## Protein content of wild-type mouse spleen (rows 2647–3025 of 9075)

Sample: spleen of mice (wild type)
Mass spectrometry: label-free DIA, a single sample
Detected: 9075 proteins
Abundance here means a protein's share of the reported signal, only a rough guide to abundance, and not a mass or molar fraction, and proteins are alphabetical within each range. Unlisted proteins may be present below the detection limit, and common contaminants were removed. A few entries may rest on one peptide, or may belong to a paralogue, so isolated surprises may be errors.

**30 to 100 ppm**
gene	description
Abcg1	ATP-binding cassette sub-family G member 1
Acadm	Medium-chain specific acyl-CoA dehydrogenase, mitochondrial
Acbd3	Golgi resident protein GCP60
Acsl4	Long-chain-fatty-acid--CoA ligase 4
Adhfe1	Hydroxyacid-oxoacid transhydrogenase, mitochondrial
Adss1	Adenylosuccinate synthetase isozyme 1
Agk	Acylglycerol kinase, mitochondrial
Akap1	A-kinase anchor protein 1, mitochondrial
Akap13	A-kinase anchor protein 13
Akr1b8	Aldose reductase-related protein 2
Akt1	RAC-alpha serine/threonine-protein kinase
Aldh1a2	Retinal dehydrogenase 2
Aldh1l2	Mitochondrial 10-formyltetrahydrofolate dehydrogenase
Aldh3a2	Aldehyde dehydrogenase family 3 member A2
Alg8	Dolichyl pyrophosphate Glc1Man9GlcNAc2 alpha-1,3-glucosyltransferase
Alox12	Polyunsaturated fatty acid lipoxygenase ALOX12
Arhgap45	Rho GTPase-activating protein 45
Arpc1a	Actin-related protein 2/3 complex subunit 1A
Arrb1	Beta-arrestin-1
Arrb2	Beta-arrestin-2
Asap1	Arf-GAP with SH3 domain, ANK repeat and PH domain-containing protein 1
Asf1a	Histone chaperone ASF1A
Aspscr1	Tether containing UBX domain for GLUT4
Atp13a1	Endoplasmic reticulum transmembrane helix translocase
Aurka	Aurora kinase A
Azgp1	Zinc-alpha-2-glycoprotein
Birc5	Baculoviral IAP repeat-containing protein 5
Bnip1	Vesicle transport protein SEC20
Btk	Tyrosine-protein kinase BTK
Bud23	18S rRNA (guanine-N(7))-methyltransferase
C15orf40	UPF0235 protein C15orf40 homolog
Casp1	Caspase-1
Casp6	Caspase-6
Cbfb	Core-binding factor subunit beta
Cbl	E3 ubiquitin-protein ligase CBL
Ccdc25	Coiled-coil domain-containing protein 25
Ccdc43	Coiled-coil domain-containing protein 43
Ccdc9	Coiled-coil domain-containing protein 9
Ccz1	Vacuolar fusion protein CCZ1 homolog
Cdc23	Cell division cycle protein 23 homolog
Cdc40	Pre-mRNA-processing factor 17
Cdc73	Parafibromin
Cdhr3	Cadherin-related family member 3
Cdk11b	Cyclin-dependent kinase 11B
Cdk5rap2	CDK5 regulatory subunit-associated protein 2
Cdk5rap3	CDK5 regulatory subunit-associated protein 3
Cdk7	Cyclin-dependent kinase 7
Cdk9	Cyclin-dependent kinase 9
Cfap36	Cilia- and flagella-associated protein 36
Chaf1b	Chromatin assembly factor 1 subunit B
Chkb	Choline/ethanolamine kinase
Chmp3	Charged multivesicular body protein 3
Chrac1	Chromatin accessibility complex protein 1
Cip2a	Protein CIP2A
Clec2d	C-type lectin domain family 2 member D
Clspn	Claspin
Cmtr1	Cap-specific mRNA (nucleoside-2'-O-)-methyltransferase 1
Cnbp	CCHC-type zinc finger nucleic acid binding protein
Cnot2	CCR4-NOT transcription complex subunit 2
Cog7	Conserved oligomeric Golgi complex subunit 7
Commd2	COMM domain-containing protein 2
Commd4	COMM domain-containing protein 4
Comt	Catechol O-methyltransferase
Cops3	COP9 signalosome complex subunit 3
Cpne2	Copine-2
Cpne3	Copine-3
Cpsf7	Cleavage and polyadenylation specificity factor subunit 7
Crmp1	Dihydropyrimidinase-related protein 1
Crym	Ketimine reductase mu-crystallin
Csrp2	Cysteine and glycine-rich protein 2
Ctsc	Dipeptidyl peptidase 1
Cul2	Cullin-2
Cwc15	Spliceosome-associated protein CWC15 homolog
Cyth1	Cytohesin-1
Dars2	Aspartate--tRNA ligase, mitochondrial
Dcaf10	DDB1- and CUL4-associated factor 10
Dctn6	Dynactin subunit 6
Derl2	Derlin-2
Desi1	Desumoylating isopeptidase 1
Dgcr8	Microprocessor complex subunit DGCR8
Dhx29	ATP-dependent RNA helicase DHX29
Dhx58	ATP-dependent RNA helicase DHX58
Dnajb2	DnaJ homolog subfamily B member 2
Dnajc17	DnaJ homolog subfamily C member 17
Dnajc3	DnaJ homolog subfamily C member 3
Dpm1	Dolichol-phosphate mannosyltransferase subunit 1
Dpp7	Dipeptidyl peptidase 2
Drg2	Developmentally-regulated GTP-binding protein 2
Dtd2	D-aminoacyl-tRNA deacylase 2
Ebp	3-beta-hydroxysteroid-Delta(8),Delta(7)-isomerase
Ecm1	Extracellular matrix protein 1
Efl1	Elongation factor-like GTPase 1
Elane	Neutrophil elastase
Emc6	ER membrane protein complex subunit 6
Eml4	Echinoderm microtubule-associated protein-like 4
Emp3	Epithelial membrane protein 3
Engase	Cytosolic endo-beta-N-acetylglucosaminidase
Epha7	Ephrin type-A receptor 7
Ercc6l	DNA excision repair protein ERCC-6-like
Evi2b	Protein EVI2B
Exosc10	Exosome complex component 10
Exosc3	Exosome complex component RRP40
Exosc8	Exosome complex component RRP43
Exosc9	Exosome complex component RRP45
F12	Coagulation factor XII
F2	Prothrombin
FAM120A	Constitutive coactivator of PPAR-gamma-like protein 1
Fam241a	Uncharacterized protein FAM241A
Fbp1	Fructose-1,6-bisphosphatase 1
Fbxl20	F-box/LRR-repeat protein 20
Fcgr1	High affinity immunoglobulin gamma Fc receptor I
Fcrla	Fc receptor-like A
Fermt2	Fermitin family homolog 2
Fetub	Fetuin-B
Fgd4	FYVE, RhoGEF and PH domain-containing protein 4
Fibp	Acidic fibroblast growth factor intracellular-binding protein
FLJ45252	Uncharacterized protein FLJ45252 homolog
Flot2	Flotillin-2
Fnta	Protein farnesyltransferase/geranylgeranyltransferase type-1 subunit alpha
Foxo3	Forkhead box protein O3
Galk2	N-acetylgalactosamine kinase
Gatad2b	Transcriptional repressor p66-beta
Gch1	GTP cyclohydrolase 1
Gga1	ADP-ribosylation factor-binding protein GGA1
Gimap9	GTPase IMAP family member 9
Gins3	DNA replication complex GINS protein PSF3
Glmp	Glycosylated lysosomal membrane protein
Gm2a	Ganglioside GM2 activator
Gna13	Guanine nucleotide-binding protein subunit alpha-13
Gnb1	Guanine nucleotide-binding protein G(I)/G(S)/G(T) subunit beta-1
Gnl2	Nucleolar GTP-binding protein 2
Golph3	Golgi phosphoprotein 3
Gpr107	Protein GPR107
Grm1	Metabotropic glutamate receptor 1
Gse1	Genetic suppressor element 1
Gsk3b	Glycogen synthase kinase-3 beta
Gsta4	Glutathione S-transferase A4
Guk1	Guanylate kinase
H2-Eb1	H-2 class II histocompatibility antigen, E-B beta chain
Hadh	Hydroxyacyl-coenzyme A dehydrogenase, mitochondrial
Hars2	Histidine--tRNA ligase, mitochondrial
Hdgfl2	Hepatoma-derived growth factor-related protein 2
Hectd1	E3 ubiquitin-protein ligase HECTD1
Hexa	Beta-hexosaminidase subunit alpha
Hibch	3-hydroxyisobutyryl-CoA hydrolase, mitochondrial
Hjurp	Holliday junction recognition protein
Hsdl1	Inactive hydroxysteroid dehydrogenase-like protein 1
Hspa14	Heat shock 70 kDa protein 14
Hspa2	Heat shock-related 70 kDa protein 2
Impdh1	Inosine-5'-monophosphate dehydrogenase 1
Ints3	Integrator complex subunit 3
Ints7	Integrator complex subunit 7
Iqgap2	Ras GTPase-activating-like protein IQGAP2
Irgc	Interferon-inducible GTPase 5
Itgad	Integrin alpha-D
Itgal	Integrin alpha-L
Itgav	Integrin alpha-V
Itpr3	Inositol 1,4,5-trisphosphate-gated calcium channel ITPR3
Jak1	Tyrosine-protein kinase JAK1
Kif1a	Kinesin-like protein KIF1A
Lamtor1	Ragulator complex protein LAMTOR1
Lamtor2	Ragulator complex protein LAMTOR2
Lamtor3	Ragulator complex protein LAMTOR3
Lancl1	Glutathione S-transferase LANCL1
Lcp2	Lymphocyte cytosolic protein 2
Ldah	Lipid droplet-associated hydrolase
Lmbrd1	Lysosomal cobalamin transport escort protein LMBD1
Lpxn	Leupaxin
Lrch1	Leucine-rich repeat and calponin homology domain-containing protein 1
Lrrc8c	Volume-regulated anion channel subunit LRRC8C
Lsm2	U6 snRNA-associated Sm-like protein LSm2
Lsm7	U6 snRNA-associated Sm-like protein LSm7
Lyrm4	LYR motif-containing protein 4
Map2k2	Dual specificity mitogen-activated protein kinase kinase 2
Marcksl1	MARCKS-related protein
Mavs	Mitochondrial antiviral-signaling protein
Mboat7	Membrane-bound acylglycerophosphatidylinositol O-acyltransferase MBOAT7
Meaf6	Chromatin modification-related protein MEAF6
Med16	Mediator of RNA polymerase II transcription subunit 16
Mia2	Melanoma inhibitory activity protein 2
Mix23	Protein MIX23
Morf4l2	Mortality factor 4-like protein 2
Mpc1	Mitochondrial pyruvate carrier 1
Mpeg1	Macrophage-expressed gene 1 protein
Mrpl46	Large ribosomal subunit protein mL46
Mrpl53	Large ribosomal subunit protein mL53
Mrps11	Small ribosomal subunit protein uS11m
Mrps22	Small ribosomal subunit protein mS22
Mrps23	Small ribosomal subunit protein mS23
Mrps24	Small ribosomal subunit protein uS3m
Mrps31	Small ribosomal subunit protein mS31
Mrps9	Small ribosomal subunit protein uS9m
Msi2	RNA-binding protein Musashi homolog 2
Mta1	Metastasis-associated protein MTA1
Mtx1	Metaxin-1
Mybl2	Myb-related protein B
Mybpc2	Myosin-binding protein C, fast-type
Mycbp2	E3 ubiquitin-protein ligase MYCBP2
Myct1	Myc target protein 1
Myl2	Myosin regulatory light chain 2, ventricular/cardiac muscle isoform
Myo1g	Unconventional myosin-Ig
Naa10	N-alpha-acetyltransferase 10
Naaa	N-acylethanolamine-hydrolyzing acid amidase
Nat10	RNA cytidine acetyltransferase
Nckap1	Nck-associated protein 1
Ndst1	Bifunctional heparan sulfate N-deacetylase/N-sulfotransferase 1
Ndufa13	NADH dehydrogenase [ubiquinone] 1 alpha subcomplex subunit 13
Ndufa3	NADH dehydrogenase [ubiquinone] 1 alpha subcomplex subunit 3
Ndufb1	NADH dehydrogenase [ubiquinone] 1 beta subcomplex subunit 1
Nfat5	Nuclear factor of activated T-cells 5
Nfkb1	Nuclear factor NF-kappa-B p105 subunit
Nif3l1	NIF3-like protein 1
Nifk	MKI67 FHA domain-interacting nucleolar phosphoprotein
Nipsnap2	Protein NipSnap homolog 2
Nit2	Omega-amidase NIT2
Nln	Neurolysin, mitochondrial
Noc2l	Nucleolar complex protein 2 homolog
Nol6	Nucleolar protein 6
Nol8	Nucleolar protein 8
Nomo1	BOS complex subunit NOMO1
Nop14	Nucleolar protein 14
Nrbp1	Nuclear receptor-binding protein
Nrf1	Nuclear respiratory factor 1
Nt5c3b	7-methylguanosine phosphate-specific 5'-nucleotidase
Nub1	NEDD8 ultimate buster 1
Nubp2	Cytosolic Fe-S cluster assembly factor NUBP2
Nup160	Nuclear pore complex protein Nup160
Oga	Protein O-GlcNAcase
Ogfr	Opioid growth factor receptor
Ovca2	Esterase OVCA2
Pacs1	Phosphofurin acidic cluster sorting protein 1
Paf1	RNA polymerase II-associated factor 1 homolog
Pak1	Serine/threonine-protein kinase PAK 1
Pak1ip1	p21-activated protein kinase-interacting protein 1
Parp10	Protein mono-ADP-ribosyltransferase PARP10
Pcca	Propionyl-CoA carboxylase alpha chain, mitochondrial
Pdcd2	Programmed cell death protein 2
Pdlim3	PDZ and LIM domain protein 3
Pef1	Peflin
Pex19	Peroxisomal biogenesis factor 19
Pglyrp1	Peptidoglycan recognition protein 1
Phka1	Phosphorylase b kinase regulatory subunit alpha, skeletal muscle isoform
Piezo1	Piezo-type mechanosensitive ion channel component 1
Pigs	GPI-anchor transamidase component PIGS
Pla2g6	85/88 kDa calcium-independent phospholipase A2
Plaa	Phospholipase A-2-activating protein
Plek2	Pleckstrin-2
Plekho2	Pleckstrin homology domain-containing family O member 2
Plg	Plasminogen
Pmf1	Polyamine-modulated factor 1
Pno1	RNA-binding protein PNO1
Pnpt1	Polyribonucleotide nucleotidyltransferase 1, mitochondrial
Poldip2	Polymerase delta-interacting protein 2
Pole2	DNA polymerase epsilon subunit 2
Polr2c	DNA-directed RNA polymerase II subunit RPB3
Ppm1a	Protein phosphatase 1A
Ppp4r2	Serine/threonine-protein phosphatase 4 regulatory subunit 2
Preb	Guanine nucleotide-exchange factor SEC12
Prkra	Interferon-inducible double-stranded RNA-dependent protein kinase activator A
Prmt3	Protein arginine N-methyltransferase 3
Prpf3	U4/U6 small nuclear ribonucleoprotein Prp3
Prrc2c	Protein PRRC2C
Psmb10	Proteasome subunit beta type-10
Ptp4a2	Protein tyrosine phosphatase type IVA 2
Ptpn2	Tyrosine-protein phosphatase non-receptor type 2
Ptpn21	Tyrosine-protein phosphatase non-receptor type 21
Pygm	Glycogen phosphorylase, muscle form
Rab27b	Ras-related protein Rab-27B
Rab31	Ras-related protein Rab-31
Rab35	Ras-related protein Rab-35
Ranbp10	Ran-binding protein 10
Rasa2	Ras GTPase-activating protein 2
Rbbp9	Serine hydrolase RBBP9
Rbm15	RNA-binding protein 15
Rbm22	Pre-mRNA-splicing factor RBM22
Rbm42	RNA-binding protein 42
Rbpms	RNA-binding protein with multiple splicing
Rbx1	E3 ubiquitin-protein ligase RBX1
Reep6	Receptor expression-enhancing protein 6
Rexo1	RNA exonuclease 1 homolog
Rgs10	Regulator of G-protein signaling 10
Rhag	Ammonium transporter Rh type A
Rmc1	Regulator of MON1-CCZ1 complex
Rpl22l1	Ribosomal protein eL22-like 1
Rpl7l1	Large ribosomal subunit protein uL30-like 1
Rrp1	Ribosomal RNA processing protein 1 homolog A
RtcA	RNA 3'-terminal phosphate cyclase
Rtf2	Replication termination factor 2
Saal1	Protein SAAL1
Sbno1	Protein strawberry notch homolog 1
Scly	Selenocysteine lyase
Scrn2	Secernin-2
Scyl2	SCY1-like protein 2
Sdhaf2	Succinate dehydrogenase assembly factor 2, mitochondrial
Sec23a	Protein transport protein Sec23A
Serpinf2	Alpha-2-antiplasmin
Sgk3	Serine/threonine-protein kinase Sgk3
Shoc2	Leucine-rich repeat protein SHOC-2
Shtn1	Shootin-1
Slc25a37	Mitoferrin-1
Slirp	SRA stem-loop-interacting RNA-binding protein, mitochondrial
Smarca4	SWI/SNF-related matrix-associated actin-dependent regulator of chromatin subfamily A member 4
Snap23	Synaptosomal-associated protein 23
Snap29	Synaptosomal-associated protein 29
Snrnp27	U4/U6.U5 small nuclear ribonucleoprotein 27 kDa protein
Sntb2	Beta-2-syntrophin
Snx12	Sorting nexin-12
Spag5	Sperm-associated antigen 5
Spag9	C-Jun-amino-terminal kinase-interacting protein 4
Sparc	SPARC
Sparcl1	SPARC-like protein 1
Sqstm1	Sequestosome-1
Stat3	Signal transducer and activator of transcription 3
Stk10	Serine/threonine-protein kinase 10
Strn3	Striatin-3
Stx8	Syntaxin-8
Supt4h1a/Supt4h1b	Transcription elongation factor SPT4-A
Supv3l1	ATP-dependent RNA helicase SUPV3L1, mitochondrial
Svil	Supervillin
Swi5	DNA repair protein SWI5 homolog
Synpr	Synaptoporin
Tacc1	Transforming acidic coiled-coil-containing protein 1
Tbc1d10c	Carabin
Tbc1d5	TBC1 domain family member 5
Tbcc	Tubulin-specific chaperone C
Tbce	Tubulin-specific chaperone E
Tbk1	Serine/threonine-protein kinase TBK1
Tbl2	Transducin beta-like protein 2
Tbrg4	FAST kinase domain-containing protein 4
Tbxas1	Thromboxane-A synthase
Tgfb1	Transforming growth factor beta-1 proprotein
Tgfb1i1	Transforming growth factor beta-1-induced transcript 1 protein
Thy1	Thy-1 membrane glycoprotein
Tia1	Cytotoxic granule associated RNA binding protein TIA1
Timm10	Mitochondrial import inner membrane translocase subunit Tim10
Timp3	Metalloproteinase inhibitor 3
Tipin	TIMELESS-interacting protein
Tjp1	Tight junction protein 1
Tm9sf4	Transmembrane 9 superfamily member 4
Tmed4	Transmembrane emp24 domain-containing protein 4
Tmem109	Voltage-gated monoatomic cation channel TMEM109
Tmem119	Transmembrane protein 119
Tmem65	Transmembrane protein 65
Tomm5	Mitochondrial import receptor subunit TOM5 homolog
Tprkb	EKC/KEOPS complex subunit Tprkb
Trappc10	Trafficking protein particle complex subunit 10
Trappc4	Trafficking protein particle complex subunit 4
Trappc5	Trafficking protein particle complex subunit 5
Treml1	Trem-like transcript 1 protein
Trim10	Tripartite motif-containing protein 10
Trmt44	Probable tRNA (uracil-O(2)-)-methyltransferase
Trpv2	Transient receptor potential cation channel subfamily V member 2
Tsr2	Pre-rRNA-processing protein TSR2 homolog
Ttc38	Tetratricopeptide repeat protein 38
Tubb2b	Tubulin beta-2B chain
Tubgcp6	Gamma-tubulin complex component 6
Uba6	Ubiquitin-like modifier-activating enzyme 6
Ube2z	Ubiquitin-conjugating enzyme E2 Z
Ubfd1	Ubiquitin domain-containing protein UBFD1
Ubqln4	Ubiquilin-4
Ubr5	E3 ubiquitin-protein ligase UBR5
Ufsp2	Ufm1-specific protease 2
Use1	Vesicle transport protein USE1
Usp3	Ubiquitin carboxyl-terminal hydrolase 3
Usp38	Ubiquitin carboxyl-terminal hydrolase 38
Utp15	U3 small nucleolar RNA-associated protein 15 homolog
Vamp3	Vesicle-associated membrane protein 3
Vamp7	Vesicle-associated membrane protein 7
Vps33b	Vacuolar protein sorting-associated protein 33B
Vps35l	VPS35 endosomal protein-sorting factor-like
Vps36	Vacuolar protein-sorting-associated protein 36
Vrk2	Serine/threonine-protein kinase VRK2
Vwf	von Willebrand factor
Washc4	WASH complex subunit 4
Washc5	WASH complex subunit 5
Xaf1	XIAP-associated factor 1
Xrn1	5'-3' exoribonuclease 1
Yipf4	Protein YIPF4
Zmat2	Zinc finger matrin-type protein 2